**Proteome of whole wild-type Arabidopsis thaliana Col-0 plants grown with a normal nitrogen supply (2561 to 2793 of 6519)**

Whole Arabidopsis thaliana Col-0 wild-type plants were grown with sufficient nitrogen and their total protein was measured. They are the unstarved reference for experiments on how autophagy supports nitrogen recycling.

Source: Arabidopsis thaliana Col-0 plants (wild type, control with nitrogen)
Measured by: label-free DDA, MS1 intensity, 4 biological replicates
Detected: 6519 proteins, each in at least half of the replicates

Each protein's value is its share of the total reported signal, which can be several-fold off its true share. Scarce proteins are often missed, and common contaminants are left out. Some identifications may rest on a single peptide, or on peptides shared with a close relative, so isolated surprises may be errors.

Gene	Description	Amount (ppm)
TOC33	Translocase of chloroplast 33, chloroplastic	27
At3g25545	AT3g25550/MWL2_17	27
OEP24B	Outer envelope pore protein 24B, chloroplastic	27
At4g29490	Xaa-Pro dipeptidase	27
SRK2D	Serine/threonine-protein kinase SRK2D	27
At5g55530	(thale cress) hypothetical protein	27
ERF1-3	Eukaryotic peptide chain release factor subunit 1-3	27
PRP19A	Pre-mRNA-processing factor 19 homolog 1	27
AT3G23700.1	S1 RNA-binding ribosomal protein 1	27
PSAE1	Photosystem I reaction center subunit IV A, chloroplastic	27
ADF2	Actin-depolymerizing factor 2	27
At4g13720	Inosine triphosphate pyrophosphatase	27
At3g11780	MD-2-related lipid recognition domain-containing protein / ML domain-containing protein	27
ALY3	THO complex subunit 4C	27
THIC	Phosphomethylpyrimidine synthase, chloroplastic	27
At5g11680	Classical AGP protein	27
CSN6A	COP9 signalosome complex subunit 6a	27
CEP2	KDEL-tailed cysteine endopeptidase CEP2	27
TPS22	Terpenoid synthase 22	27
G6PD1	Glucose-6-phosphate 1-dehydrogenase 1, chloroplastic	27
ISPD	2-C-methyl-D-erythritol 4-phosphate cytidylyltransferase, chloroplastic	27
PAL3	Phenylalanine ammonia-lyase 3	27
At1g67360	REF/SRPP-like protein At1g67360	27
LACS6	Long chain acyl-CoA synthetase 6, peroxisomal	27
CPK5	Calcium-dependent protein kinase 5	26
MAP65-1	65-kDa microtubule-associated protein 1	26
AAE7	Acetate/butyrate--CoA ligase AAE7, peroxisomal	26
At3g31430	Zinc knuckle (CCHC-type) family protein	26
AT3G48720.1	DEFICIENT IN CUTIN FERULATE	26
GUN4	Tetrapyrrole-binding protein, chloroplastic	26
MBF1A	Multiprotein-bridging factor 1a	26
GGT3	Glutathione hydrolase 3	26
PFD1	Prefoldin subunit 1	26
GASA14	Gibberellin-regulated protein 14	26
ISA3	Isoamylase 3, chloroplastic	26
PDC1	Pyruvate decarboxylase 1	26
FUC95A	Alpha-L-fucosidase 2	26
GPAT4	Glycerol-3-phosphate 2-O-acyltransferase 4	26
TFCB	Tubulin-folding cofactor B	26
TRS130	Trafficking protein particle complex II-specific subunit 130 homolog	26
RBP47C	Polyadenylate-binding protein RBP47C	26
RGTA1	Geranylgeranyl transferase type-2 subunit alpha 1	26
At3g58660	(thale cress) hypothetical protein	26
NTR1	Thioredoxin reductase 1, mitochondrial	26
CSD2	Superoxide dismutase [Cu-Zn] 2, chloroplastic	26
TOL3	TOM1-like protein 3	26
At2g17990	Calcium-dependent protein kinase 1 Adaptor Protein 2	26
At4g33360	farnesol dehydrogenase	26
CIA1	Protein CIA1	26
CP12-1	Calvin cycle protein CP12-1, chloroplastic	26
At4g33720	Pathogenesis-related protein 1	26
At1g60000	AT1G60000 protein	26
DEK4	DEK domain-containing chromatin-associated protein 4	26
SPR1	Protein SPIRAL1	26
FPS2	Farnesyl pyrophosphate synthase 2	26
NRPA2	DNA-directed RNA polymerase I subunit 2	26
At4g31490	Coatomer subunit beta-2	26
SCPL42	Serine carboxypeptidase-like 42	26
MPPalpha2	Probable mitochondrial-processing peptidase subunit alpha-2, chloroplastic/mitochondrial	26
5FCL	5-formyltetrahydrofolate cyclo-ligase, mitochondrial	25
At1g27530	Ubiquitin-fold modifier-conjugating enzyme 1	25
At4g17270	Putative MO25-like protein At4g17270	25
RANBP1C	Ran-binding protein 1 homolog c	25
SKP1B	SKP1-like protein 1B	25
At5g64430	At5g64430	25
At1g23440	(thale cress) hypothetical protein	25
At4g05150	Uncharacterized protein AT4g05150	25
UGT71C1	Flavonol 3-O-glucosyltransferase UGT71C1	25
UGT85A1	UDP-glycosyltransferase 85A1	25
At5g15870	glucan endo-1,3-beta-D-glucosidase	25
HAC1	Protein HIGH ARSENIC CONTENT 1, mitochondrial	25
At1g07840	AT1G07840 protein	25
At1g65820	Glutathione S-transferase 3, mitochondrial	25
ALKBH10B	RNA demethylase ALKBH10B	25
At5g19680	Protein phosphatase 1 regulatory inhibitor subunit PPP1R7 homolog	25
ALY4	THO complex subunit 4D	25
At1g51160	Trafficking protein particle complex subunit	25
At3g60340	Palmitoyl-protein thioesterase 1	25
At1g14620	Large ribosomal subunit protein mL46	25
XDH1	Xanthine dehydrogenase 1	25
At1g58270	Expressed protein	25
At4g14342	Uncharacterized protein At4g14342	25
2ODDC23.1	Homoarginine-6-hydroxylase 2-ODD-C23.1	25
AT4G29260.1	Vegetative Storage Protein 3	25
At1g22440	Alcohol dehydrogenase-like 2	25
TRS120	Trafficking protein particle complex II-specific subunit 120 homolog	25
PRMT3	Probable protein arginine N-methyltransferase 3	25
PAI1	N-(5'-phosphoribosyl)anthranilate isomerase 1, chloroplastic	25
PUX5	Plant UBX domain-containing protein 5	25
FIP1	GEM-like protein 1	25
MPK3	Mitogen-activated protein kinase 3	25
At5g56260	Putative 4-hydroxy-4-methyl-2-oxoglutarate aldolase 3	25
TGG5	Myrosinase 5	25
UKL2	Uridine/cytidine kinase UKL1, chloroplastic	25
AT4G30720.1	PIGMENT DEFECTIVE 327	25
At4g09620	Uncharacterized protein At4g09620	25
CK1	Probable choline kinase 1	25
ABCB28	ABC transporter B family member 28	24
FH	Frataxin, mitochondrial	24
At5g56140	KH domain-containing protein At5g56140	24
At1g21065	Uncharacterized protein At1g21065	24
At3g18580	Mitochondrial single-stranded binding protein 2	24
At4g39970	Haloacid dehalogenase-like hydrolase domain-containing protein At4g39970	24
At4g01700	Glycoside hydrolase family 19 catalytic domain-containing protein	24
PRP31	U4/U6 small nuclear ribonucleoprotein Prp31 homolog	24
DRP1E	Phragmoplastin DRP1E	24
EDS1	Protein EDS1	24
At3g62110	Polygalacturonase Clade F 10	24
APA2	Aspartic proteinase A2	24
At2g39795	Uncharacterized protein At2g39795, mitochondrial	24
MOS14	Transportin MOS14	24
APL2	Glucose-1-phosphate adenylyltransferase large subunit 2, chloroplastic	24
UBC7	Ubiquitin-conjugating enzyme E2 7	24
CRT3	Calreticulin-3	24
NUP1	Nuclear pore complex protein NUP1	24
RFS2	Probable galactinol--sucrose galactosyltransferase 2	24
At4g00950	Uncharacterized protein At4g00950	24
At1g15125	S-adenosyl-L-methionine-dependent methyltransferases superfamily protein	24
CGR2	Probable pectin methylesterase CGR2	24
AT1G66410.1	calmodulin 4, CALMODULIN 4	24
At1g67350	At1g67350	24
ASPG1	Protein ASPARTIC PROTEASE IN GUARD CELL 1	23
4CLL5	Peroxisomal OPC-8:0-CoA ligase 1	23
RPL21M	Large ribosomal subunit protein bL21m	23
At4g26910	Dihydrolipoyllysine-residue succinyltransferase component of 2-oxoglutarate dehydrogenase complex 2, mitochondrial	23
At3g16190	Probable inactive nicotinamidase At3g16190	23
At4g18030	Probable methyltransferase PMT14	23
RNC1	Ribonuclease III domain-containing protein RNC1, chloroplastic	23
At4g31210	DNA topoisomerase	23
At4g31530	Relaxation of qH	23
AT5G66860.1		23
At5g13360	Auxin-responsive GH3 family protein	23
At4g13350	NSP (nuclear shuttle protein)-interacting GTPase	23
PPD1	PsbP domain-containing protein 1, chloroplastic	23
JAL10	Jacalin-related lectin 10	23
PDX12	Pyridoxal 5'-phosphate synthase-like subunit PDX1.2	23
At5g14790	TOG domain-containing protein	23
CLB	Calcium-dependent lipid-binding protein	23
PPC4-2	Probable protein phosphatase 2C 21	23
RIBA2	Monofunctional riboflavin biosynthesis protein RIBA 2, chloroplastic	23
RBP47A	Polyadenylate-binding protein RBP47A	23
GYRBM	DNA gyrase subunit B, mitochondrial	23
U2B''	U2 small nuclear ribonucleoprotein B''	23
At4g35360	Pantothenate kinase	23
STT3B	Dolichyl-diphosphooligosaccharide--protein glycosyltransferase subunit STT3B	23
AT5G44020.1		23
CDC5	Cell division cycle 5-like protein	23
GAT1	Thioredoxin M3, chloroplastic	23
RIN1	RuvB-like protein 1	23
EIF4B3	Eukaryotic translation initiation factor 4B3	23
CSP4	Cold shock domain-containing protein 4	23
At1g16800	P-loop containing nucleoside triphosphate hydrolases superfamily protein	23
DIT2-1	Dicarboxylate transporter 2.1, chloroplastic	23
SCPL11	Serine carboxypeptidase-like 11	23
At4g13180	Uncharacterized protein	23
UGT71C5	UDP-glycosyltransferase 71C5	23
NEET	CDGSH iron-sulfur domain-containing protein NEET	23
AGD9	Probable ADP-ribosylation factor GTPase-activating protein AGD9	23
At2g01600	Putative clathrin assembly protein At2g01600	23
TUBB8	Tubulin beta-8 chain	23
At1g35420	Carboxymethylenebutenolidase homolog	23
UGT75B1	UDP-glycosyltransferase 75B1	23
RH47	DEAD-box ATP-dependent RNA helicase 47, mitochondrial	23
At1g71950	Subtilisin Propeptide-Like Inhibitor 1	23
NOP2A	25S rRNA (cytosine-C(5))-methyltransferase NOP2A	23
CHX6b	Cation/H(+) antiporter 6B	23
PDIL2-2	Protein disulfide-isomerase like 2-2	23
At2g42710	Uncharacterized protein At2g42710	23
ICP55	Intermediate cleaving peptidase 55, mitochondrial	23
At3g46280	Uncharacterized protein At3g46280	23
APG3	Peptide chain release factor APG3, chloroplastic	23
At1g33810	Uncharacterized protein	22
At3g03100	Probable NADH dehydrogenase [ubiquinone] 1 alpha subcomplex subunit 12	22
BOLA4	Protein BOLA4, chloroplastic/mitochondrial	22
BAHD1	BAHD acyltransferase At5g47980	22
CUTA	Protein CutA, chloroplastic	22
At3g15290	(thale cress) hypothetical protein	22
TIM8	Mitochondrial import inner membrane translocase subunit TIM8	22
PCAP2	Plasma membrane-associated cation-binding protein 2	22
PA200	Proteasome activator subunit 4	22
At5g57460	TPLATE complex muniscin-like	22
ALY1	THO complex subunit 4A	22
TEB	Protein TEEBE	22
At2g23540	GDSL esterase/lipase At2g23540	22
PPL1	PsbP-like protein 1, chloroplastic	22
HMGB4	High mobility group B protein 4	22
At5g01010	Uncharacterized protein At5g01010	22
LRR-RLK	Probable leucine-rich repeat receptor-like serine/threonine-protein kinase At3g14840	22
NRPB3	DNA-directed RNA polymerases II, IV and V subunit 3	22
At3g04830	ER membrane protein complex subunit 2	22
At5g23250	Succinate--CoA ligase [ADP-forming] subunit alpha-2, mitochondrial	22
CLPB4	Chaperone protein ClpB4, mitochondrial	22
At4g30620	Nucleoid-associated protein At4g30620, chloroplastic	22
IMPA3	Importin subunit alpha-3	22
HISN3	1-(5-phosphoribosyl)-5-[(5-phosphoribosylamino)methylideneamino] imidazole-4-carboxamide isomerase HISN3, chloroplastic	22
At1g55450	S-adenosyl-L-methionine-dependent methyltransferases superfamily protein	22
RH26	DEAD-box ATP-dependent RNA helicase 26	22
At1g80500	Trafficking protein particle complex subunit 2	22
At5g11580	Regulator of chromosome condensation (RCC1) family protein	22
PAP10	Purple acid phosphatase 10	22
NCBP	Eukaryotic translation initiation factor NCBP	22
At2g37020	Translin family protein	22
OSM34	Osmotin-like protein OSM34	22
CYP98A3	Cytochrome P450 98A3	22
At1g23180	ARM repeat superfamily protein	22
REP	Rab escort protein 1	22
At3g01980	NAD(P)-binding Rossmann-fold superfamily protein	22
At5g11420	BIIDXI-like protein At5g11420	22
PAHX	Phytanoyl-CoA dioxygenase	22
PDF1A	Peptide deformylase 1A, chloroplastic/mitochondrial	22
HCF244	Protein HIGH CHLOROPHYLL FLUORESCENCE PHENOTYPE 244, chloroplastic	22
ATG7	Ubiquitin-like modifier-activating enzyme atg7	22
SS4	Probable starch synthase 4, chloroplastic/amyloplastic	22
PREP2	Presequence protease 2, chloroplastic/mitochondrial	22
At3g61260	Uncharacterized protein At3g61260	22
CYP705A5	Cytochrome P450 705A5	22
ENODL13	Early nodulin-like protein 13	22
ABCB4	ABC transporter B family member 4	22
At1g43690	Uncharacterized protein At1g43690	21
At3g08947	ARM repeat superfamily protein	21
PIP1-1	Aquaporin PIP1-1	21
AT4G16060.1		21
NRPB8B	DNA-directed RNA polymerases II, IV and V subunit 8B	21
SCPL48	Serine carboxypeptidase-like 48	21
AT5G05480.1		21
RPL12C	Large ribosomal subunit protein uL11x	21
PEX11C	Peroxisomal membrane protein 11C	21
KIN2	Stress-induced protein KIN2	21
TIC55	Protein TIC 55, chloroplastic	21
PCMP-H28	Pentatricopeptide repeat-containing protein At4g21065	21
ECHIA	Probable enoyl-CoA hydratase 1, peroxisomal	21
VSR1	Vacuolar-sorting receptor 1	21
CYP83A1	Cytochrome P450 83A1	21